## Val-Gly

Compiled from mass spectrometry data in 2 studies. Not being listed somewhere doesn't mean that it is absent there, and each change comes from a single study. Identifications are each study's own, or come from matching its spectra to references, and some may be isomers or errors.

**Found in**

- feces (Mus musculus) — 1 study
- CD8+ T cells (Mus musculus) — 1 study

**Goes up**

- activated splenic CD8+ T cells from mice, cultured 24 h with anti-CD3, anti-CD28 and IL-2 | Pgd knockout vs Pgd flox/flox control | 2.7-fold (n=3)
- feces of female C57BL/6J mice bearing subcutaneous tumors | high-cellulose purified diet vs low-fiber purified diet, both with anti-PD-1 | 3.1-fold (n=6)
- feces of female C57BL/6J mice bearing subcutaneous tumors | high-cellulose purified diet with 1.9% inulin vs low-fiber purified diet, both with anti-PD-1 | 1.9-fold (n=6)
- feces of female C57BL/6J mice bearing subcutaneous tumors | high-cellulose purified diet with 8% inulin vs low-fiber purified diet, both with anti-PD-1 | 2.2-fold (n=6)